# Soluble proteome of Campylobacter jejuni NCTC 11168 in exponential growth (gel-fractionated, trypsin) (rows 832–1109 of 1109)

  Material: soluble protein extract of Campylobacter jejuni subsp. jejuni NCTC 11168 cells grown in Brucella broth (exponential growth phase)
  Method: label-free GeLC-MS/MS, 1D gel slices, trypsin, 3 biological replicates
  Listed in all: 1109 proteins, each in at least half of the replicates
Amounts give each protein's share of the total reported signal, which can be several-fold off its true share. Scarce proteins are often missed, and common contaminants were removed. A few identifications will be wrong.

rank,gene_or_accession,description,amount (ppm),found_in
832,coaE,Dephospho-CoA kinase,20,3/3
833,YP_002343616.1,rRNA small subunit methyltransferase E,20,3/3
834,mrsA,Peptide methionine sulfoxide reductase MsrA,20,3/3
835,YP_002343761.1,hypothetical protein Cj0323,20,3/3
836,YP_002343743.1,hypothetical protein Cj0305c,20,3/3
837,rpsU,Small ribosomal subunit protein bS21,20,3/3
838,dxr,1-deoxy-D-xylulose 5-phosphate reductoisomerase,20,3/3
839,YP_002343491.1,MCP-domain signal transduction protein,19,3/3
840,YP_002344360.1,acetyltransferase,19,3/3
841,groES,Co-chaperonin GroES,18,3/3
842,YP_002344167.1,hypothetical protein Cj0760,18,3/3
843,YP_002344063.1,DNA processing protein A,18,3/3
844,YP_002344486.1,protein translocase subunit SecD,18,3/3
845,def,Peptide deformylase,18,3/3
846,YP_002343885.1,ribulose-phosphate 3-epimerase,18,2/3
847,YP_002344862.1,hypothetical protein Cj1482c,17,3/3
848,YP_002343514.1,flagellar hook protein,17,3/3
849,YP_002343515.1,hypothetical protein Cj0044c,17,3/3
850,YP_002344817.1,sugar transferase,17,3/3
851,YP_002345016.1,ABC transporter ATP-binding protein,17,3/3
852,nuoI,NADH-quinone oxidoreductase subunit I,16,3/3
853,YP_002344829.1,capsule polysaccharide ABC transporter ATP-binding protein,16,3/3
854,panD,Aspartate 1-decarboxylase,16,3/3
855,fliW,Flagellar assembly factor FliW,16,3/3
856,YP_002343668.1,acetyltransferase,16,3/3
857,YP_002343900.1,transcriptional regulator,16,3/3
858,YP_002343681.1,mechanosensitive ion channel family protein,16,3/3
859,YP_002344286.1,flagellin,16,3/3
860,YP_002344821.1,sugar transferase,15,2/3
861,YP_002344015.1,dihydropteroate synthase,15,3/3
862,YP_002344904.1,periplasmic protein,15,3/3
863,YP_002344022.1,periplasmic protein,15,3/3
864,YP_002343600.1,hypothetical protein Cj0140,15,3/3
865,rlpA,Endolytic peptidoglycan transglycosylase RlpA,15,3/3
866,YP_002344743.1,enterochelin uptake substrate-binding protein,15,3/3
867,acpP,Acyl carrier protein,15,3/3
868,lpxB,Lipid-A-disaccharide synthase,15,3/3
869,Cj0990c,Uncharacterized protein Cj0990c,14,3/3
870,YP_002343756.1,flagellar MS-ring protein,14,3/3
871,YP_002344420.1,hypothetical protein Cj1025c,14,3/3
872,YP_002344815.1,sugar transferase,14,3/3
873,YP_002343814.1,,14,3/3
874,metAA,Homoserine O-acetyltransferase,14,3/3
875,murG,UDP-N-acetylglucosamine--N-acetylmuramyl-(pentapeptide) pyrophosphoryl-undecaprenol N-acetylglucosamine transferase,14,3/3
876,YP_002343623.1,hypothetical protein Cj0163c,14,3/3
877,YP_002343647.1,hypothetical protein Cj0189c,13,3/3
878,YP_002343806.1,ferredoxin domain-containing integral membrane protein,13,3/3
879,YP_002344126.1,pseudouridine synthase,13,3/3
880,YP_002344671.1,pseudouridine synthase,13,3/3
881,YP_002344344.1,lipoprotein,13,3/3
882,YP_002343966.1,2-oxoglutarate-acceptor oxidoreductase subunit OorD,13,3/3
883,YP_002344493.1,hypothetical protein Cj1100,13,3/3
884,rimM,Ribosome maturation factor RimM,13,2/3
885,YP_002344574.1,cyclopropane-fatty-acyl-phospholipid synthase,13,3/3
886,YP_002344576.1,ubiquinol-cytochrome C reductase cytochrome B subunit,13,3/3
887,YP_002344924.1,hypothetical protein Cj1552c,13,3/3
888,YP_002344065.1,NOL1/NOP2/sun family protein,13,3/3
889,YP_002344018.1,hemolysin,13,3/3
890,YP_002343934.1,rhodanese-like domain-containing protein,12,3/3
891,YP_002344668.1,ABC transporter ATP-binding protein,12,3/3
892,YP_002344666.1,peptidase M23 family protein,12,3/3
893,YP_002344397.1,phosphoglycerate/bisphosphoglycerate mutase,12,3/3
894,YP_002344643.1,hypothetical protein Cj1252,12,3/3
895,YP_002344386.1,oxidoreductase ferredoxin-type electron transport protein,12,3/3
896,YP_002344337.1,hypothetical protein Cj0939c,12,3/3
897,YP_002343903.1,amino acid ABC transporter ATP-binding protein,12,3/3
898,YP_002344776.1,endoribonuclease L-PSP,11,3/3
899,pglH,"GalNAc-alpha-(1->4)-GalNAc-alpha-(1->3)-diNAcBac-PP-undecaprenol alpha-1,4-N-acetyl-D-galactosaminyltransferase",11,3/3
900,YP_002343714.1,hypothetical protein Cj0272,11,3/3
901,YP_002343803.1,multidrug efflux pump protein CmeB,11,3/3
902,YP_002344014.1,DNA polymerase III subunit delta,11,3/3
903,YP_002343516.1,iron-binding protein,11,3/3
904,YP_002343641.1,integral membrane protein,11,3/3
905,YP_002345075.1,pseudouridine synthase,11,3/3
906,pseH,Acetyltransferase PseH,11,3/3
907,YP_002343836.1,colicin V production protein,11,3/3
908,YP_002344256.1,hypothetical protein Cj0849c,11,3/3
909,YP_002344764.1,periplasmic protein,10,3/3
910,YP_002344395.1,transcriptional regulator,10,3/3
911,YP_002344239.1,Na+/H+ antiporter family protein,10,3/3
912,YP_002343719.1,rod shape-determining protein MreC,10,3/3
913,YP_002344028.1,membrane protein,10,3/3
914,rsmA,Ribosomal RNA small subunit methyltransferase A,10,3/3
915,YP_002344508.1,phosphatidylserine decarboxylase-like protein,10,3/3
916,YP_002344598.1,lipoprotein thiredoxin,9.9,3/3
917,YP_002343992.1,periplasmic protein,9.9,3/3
918,YP_002344447.1,endonuclease MutS2,9.8,3/3
919,waaF,Lipooligosaccharide heptosyltransferase 2,9.8,3/3
920,YP_002344184.1,ATP-dependent DNA helicase,9.5,2/3
921,YP_002344899.1,CRISPR-associated endonuclease Cas1,9.5,3/3
922,YP_002344533.1,"alpha-2,3 sialyltransferase",9.5,3/3
923,YP_002344499.1,thioredoxin,9.5,3/3
924,YP_002343613.1,rRNA methylase,9.4,2/3
925,YP_002343775.1,flagellar motor protein MotA,9.4,3/3
926,YP_002343501.1,L-asparaginase,9.4,3/3
927,YP_002344059.1,DNA polymerase III subunit delta,9.4,3/3
928,ybeY,Endoribonuclease YbeY,9.2,3/3
929,YP_002343563.1,ATP synthase subunit B,9.2,3/3
930,YP_002343648.1,hypothetical protein Cj0190c,9,3/3
931,YP_002344076.1,HAD-superfamily hydrolase,9,2/3
932,YP_002344196.1,poly(A) polymerase family protein,9,3/3
933,YP_002344744.1,integral membrane protein,9,3/3
934,YP_002343494.1,pseudouridine synthase,9,3/3
935,mnmC,tRNA 5-methylaminomethyl-2-thiouridine biosynthesis bifunctional protein MnmC,9,3/3
936,YP_002344305.1,periplasmic protein,8.9,3/3
937,pglF,UDP-N-acetyl-alpha-D-glucosamine C6 dehydratase,8.8,3/3
938,pglJ,"N-acetylgalactosamine-N,N'-diacetylbacillosaminyl-diphospho-undecaprenol 4-alpha-N-acetylgalactosaminyltransferase",8.7,3/3
939,YP_002343538.1,L-lactate permease,8.7,3/3
940,YP_002343898.1,ATP-dependent DNA helicase RecG,8.7,3/3
941,YP_002344647.1,membrane protein,8.7,3/3
942,YP_002344872.1,two-component sensor,8.5,3/3
943,YP_002344656.1,Ni/Fe-hydrogenase B-type cytochrome subunit,8.2,3/3
944,YP_002344582.1,PAS domain-containing signal-transduction sensor protein,8.2,3/3
945,YP_002344863.1,lipoprotein,8.1,3/3
946,YP_002343580.1,recombination protein RecO,8.1,2/3
947,YP_002343760.1,peroxide stress regulator,8,3/3
948,YP_002345045.1,lipoprotein,7.9,3/3
949,hemH,Ferrochelatase,7.9,3/3
950,YP_002343481.1,glutamate synthase subunit beta,7.8,3/3
951,surE,5'-nucleotidase SurE,7.8,3/3
952,tatA,Sec-independent protein translocase protein TatA,7.7,3/3
953,pdxA,4-hydroxythreonine-4-phosphate dehydrogenase,7.6,3/3
954,YP_002344036.1,secretion protein HlyD,7.5,3/3
955,rny,Ribonuclease Y,7.5,3/3
956,YP_002343765.1,endoribonuclease L-PSP family protein,7.5,3/3
957,YP_002344060.1,ribonuclease,7.4,3/3
958,rlmH,Ribosomal RNA large subunit methyltransferase H,7.4,3/3
959,yidC,Membrane protein insertase YidC,7.2,3/3
960,YP_002344506.1,hypothetical protein Cj1113,7.1,3/3
961,moaC,Cyclic pyranopterin monophosphate synthase,7.1,3/3
962,trmD,tRNA (guanine-N(1)-)-methyltransferase,7.1,3/3
963,YP_002344402.1,mechanosensitive ion channel family protein,7,3/3
964,YP_002344688.1,N-acetyltransferase,7,3/3
965,YP_002343790.1,transmembrane protein,6.9,3/3
966,uvrC,UvrABC system protein C,6.8,3/3
967,YP_002344170.1,serine acetyltransferase,6.8,3/3
968,corA,Magnesium transport protein CorA,6.8,3/3
969,YP_002344467.1,lipoprotein,6.8,3/3
970,YP_002344102.1,primosome assembly protein PriA,6.8,3/3
971,YP_002344480.1,peptidase,6.7,3/3
972,YP_002344823.1,sugar transferase,6.6,3/3
973,YP_002343801.1,hypothetical protein Cj0364,6.6,2/3
974,YP_002344372.1,hypothetical protein Cj0977,6.5,3/3
975,YP_002344494.1,ATP-dependent DNA helicase,6.3,3/3
976,pglA,"N,N'-diacetylbacillosaminyl-diphospho-undecaprenol alpha-1,3-N-acetylgalactosaminyltransferase",6.3,3/3
977,YP_002343642.1,serine/threonine protein phosphatase,6.2,3/3
978,YP_002343914.1,transcriptional regulator,6.2,3/3
979,YP_002344323.1,ribose 5-phosphate isomerase,6,2/3
980,YP_002343817.1,hypothetical protein Cj0380c,5.8,3/3
981,YP_002343698.1,sulfatase family protein,5.8,3/3
982,YP_002344694.1,acyl carrier protein,5.8,2/3
983,YP_002343827.1,transmembrane protein,5.7,3/3
984,miaA,tRNA dimethylallyltransferase,5.7,3/3
985,YP_002344585.1,phosphate permease,5.7,3/3
986,YP_002344188.1,quinol dehydrogenase periplasmic subunit,5.6,3/3
987,YP_002343961.1,periplasmic protein,5.6,3/3
988,YP_002344244.1,hypothetical protein Cj0837c,5.5,2/3
989,YP_002344560.1,periplasmic protein,5.5,3/3
990,YP_002343531.1,amidohydrolase family protein,5.5,3/3
991,YP_002343971.1,exporting protein,5.4,3/3
992,YP_002344404.1,hypothetical protein Cj1009c,5.4,3/3
993,YP_002345047.1,periplasmic protein,5.4,3/3
994,YP_002343774.1,flagellar motor protein MotB,5.3,3/3
995,nuoB,NADH-quinone oxidoreductase subunit B,5.3,3/3
996,YP_002344526.1,heptosyltransferase I,5.3,3/3
997,YP_002345008.1,NifU protein,5.3,3/3
998,YP_002343777.1,MFS transport protein,5.3,3/3
999,YP_002344303.1,tRNA (cytidine(34)-2-O)-methyltransferase,5.2,3/3
1000,YP_002344040.1,periplasmic protein,5.1,3/3
1001,rnhB,Ribonuclease HII,5,2/3
1002,truB,tRNA pseudouridine synthase B,5,3/3
1003,rpsR,Small ribosomal subunit protein bS18,4.9,2/3
1004,YP_002344090.1,S4 domain-containing protein,4.9,2/3
1005,pglK,Protein glycosylation K,4.5,3/3
1006,YP_002344767.1,selenocysteine-specific elongation factor,4.2,3/3
1007,YP_002344797.1,capsule polysaccharide modification protein,4.2,3/3
1008,YP_002344986.1,hemin uptake system substrate-binding protein,4.2,3/3
1009,YP_002344485.1,protein translocase subunit SecF,4.2,3/3
1010,pstB,Phosphate import ATP-binding protein PstB,4,3/3
1011,YP_002344805.1,sugar transferase,4,3/3
1012,acpS,Holo-[acyl-carrier-protein] synthase,4,3/3
1013,YP_002343539.1,cytolethal distending toxin C,3.9,2/3
1014,YP_002343602.1,ABC transporter ATP-binding protein,3.9,3/3
1015,macB,Macrolide export ATP-binding/permease protein MacB,3.9,3/3
1016,recR,Recombination protein RecR,3.8,2/3
1017,YP_002345087.1,outer membrane protein,3.8,3/3
1018,YP_002344483.1,lipoprotein,3.8,3/3
1019,YP_002344029.1,OmpA family membrane protein,3.8,3/3
1020,YP_002343622.1,periplasmic protein,3.7,3/3
1021,YP_002343956.1,penicillin-binding protein,3.7,3/3
1022,YP_002344094.1,anaerobic C4-dicarboxylate transporter,3.7,3/3
1023,rpsZ,Small ribosomal subunit protein uS14,3.6,2/3
1024,YP_002343947.1,periplasmic protein,3.5,3/3
1025,atpC,ATP synthase epsilon chain,3.5,3/3
1026,ctb,Group 3 truncated hemoglobin ctb,3.5,3/3
1027,YP_002343721.1,hypothetical protein Cj0280,3.5,3/3
1028,YP_002344528.1,glucosyltransferase,3.4,3/3
1029,cstA,Peptide transporter CstA,3.4,3/3
1030,YP_002344840.1,thiamine monophosphate kinase,3.3,3/3
1031,YP_002343945.1,phosphoribosylformylglycinamidine synthase,3.3,2/3
1032,YP_002345017.1,ABC transporter substrate-binding protein,3.3,3/3
1033,YP_002344555.1,hypothetical protein Cj1164c,3.3,3/3
1034,RP-TruDCom-1-595,hydrogenase isoenzymes formation protein,3.3,3/3
1035,YP_002343584.1,membrane protein,3.1,3/3
1036,uppS,Isoprenyl transferase,3.1,2/3
1037,YP_002344010.1,coproporphyrinogen III oxidase,3.1,3/3
1038,rpmE,Large ribosomal subunit protein bL31,3.1,3/3
1039,YP_002344853.1,ATP/GTP-binding protein,3,3/3
1040,YP_002344905.1,hypothetical protein Cj1533c,3,3/3
1041,YP_002344339.1,permease,3,3/3
1042,YP_002344462.1,hypothetical protein Cj1069,2.9,3/3
1043,YP_002343521.1,periplasmic protein,2.9,3/3
1044,YP_002344400.1,membrane bound ATPase,2.9,3/3
1045,YP_002343502.1,hypothetical protein Cj0030,2.8,3/3
1046,xerH,Tyrosine recombinase XerH,2.7,3/3
1047,YP_002343960.1,aminodeoxychorismate lyase family protein,2.7,3/3
1048,rpmG,Large ribosomal subunit protein bL33,2.7,3/3
1049,YP_002344851.1,type II protein secretion system protein E,2.7,2/3
1050,YP_002344081.1,penicillin-binding protein,2.6,3/3
1051,YP_002344473.1,uroporphyrinogen-III synthase,2.6,2/3
1052,YP_002343834.1,hypothetical protein Cj0397c,2.5,3/3
1053,YP_002343757.1,flagellar motor switch protein,2.5,3/3
1054,YP_002343794.1,dihydroneopterin aldolase,2.5,2/3
1055,YP_002344198.1,aminotransferase,2.5,3/3
1056,NC_002163.1:100486-100680:+,lipoprotein,2.4,3/3
1057,YP_002344100.1,hypothetical protein Cj0682,2.4,3/3
1058,YP_002344121.1,hypothetical protein Cj0703,2.4,3/3
1059,YP_002344667.1,integral membrane protein,2.4,2/3
1060,YP_002344571.1,ABC transporter ATP-binding protein,2.4,3/3
1061,YP_002344450.1,sulfatase family protein,2.4,3/3
1062,YP_002344013.1,hypothetical protein Cj0583,2.3,2/3
1063,YP_002343614.1,rRNA small subunit methyltransferase I,2.2,2/3
1064,YP_002343618.1,heme-binding lipoprotein,2.2,2/3
1065,YP_002343921.1,amidohydrolase,2.2,2/3
1066,YP_002343532.1,protease,2.2,2/3
1067,clpS,ATP-dependent Clp protease adapter protein ClpS,2.1,3/3
1068,YP_002344324.1,membrane protein,2,2/3
1069,YP_002343929.1,methyltransferase domain-containing protein,2,3/3
1070,YP_002344428.1,multidrug efflux system membrane protein,1.9,3/3
1071,YP_002344342.1,periplasmic protein,1.8,3/3
1072,YP_002344791.1,flagellar basal body-associated protein FliL,1.8,2/3
1073,YP_002343685.1,hypothetical protein Cj0243c,1.7,3/3
1074,YP_002344775.1,hypothetical protein Cj1387c,1.6,2/3
1075,YP_002344989.1,A/G-specific adenine glycosylase,1.6,3/3
1076,YP_002343571.1,periplasmic protein,1.6,3/3
1077,YP_002343861.1,acidic periplasmic protein,1.6,3/3
1078,YP_002344151.1,HAD-superfamily hydrolase,1.6,2/3
1079,YP_002344849.1,hypothetical protein Cj1467,1.5,3/3
1080,YP_002344530.1,glycosyltransferase,1.5,2/3
1081,ciaD,Campylobacter invasion antigen D,1.5,2/3
1082,YP_002344361.1,hypothetical protein Cj0963,1.3,3/3
1083,YP_002343812.1,lipoprotein,1.3,3/3
1084,YP_002344263.1,signal peptidase I,1.2,3/3
1085,YP_002344487.1,protein translocase subunit YajC,1.2,3/3
1086,YP_002344645.1,hypothetical protein Cj1254,1.2,3/3
1087,YP_002344052.1,carbamoyltransferase,1.2,2/3
1088,rppH,RNA pyrophosphohydrolase,1.1,2/3
1089,flgH,Flagellar L-ring protein,1.1,3/3
1090,YP_002344593.1,methylenetetrahydrofolate reductase,1,2/3
1091,YP_002345026.1,iron permease,0.98,3/3
1092,YP_002345022.1,lipoprotein,0.96,3/3
1093,gatC,Glutamyl-tRNA(Gln) amidotransferase subunit C,0.96,3/3
1094,YP_002344093.1,RNA polymerase factor sigma-54,0.93,2/3
1095,YP_002344733.1,periplasmic protein,0.89,3/3
1096,YP_002344309.1,periplasmic protein,0.87,2/3
1097,YP_002344168.1,hypothetical protein Cj0761,0.82,2/3
1098,YP_002343738.1,molybdenum ABC transporter ATP-binding protein,0.82,2/3
1099,Cj1068,Putative zinc metalloprotease Cj1068,0.8,3/3
1100,NC_002163.1:1345745-1345861:+,,0.74,2/3
1101,YP_002344077.1,membrane protein,0.71,2/3
1102,pglB,Undecaprenyl-diphosphooligosaccharide--protein glycotransferase,0.62,2/3
1103,YP_002345030.1,integral membrane protein,0.58,3/3
1104,YP_002345000.1,hypothetical protein Cj1631c,0.58,2/3
1105,Cj1449c,UPF0306 protein Cj1449c,0.57,3/3
1106,YP_002344759.1,periplasmic protein,0.46,2/3
1107,YP_002344448.1,integral membrane protein,0.44,2/3
1108,Cj1642,Nucleoid-associated protein Cj1642,0.35,2/3
1109,YP_002343840.1,hypothetical protein Cj0403,0.086,2/3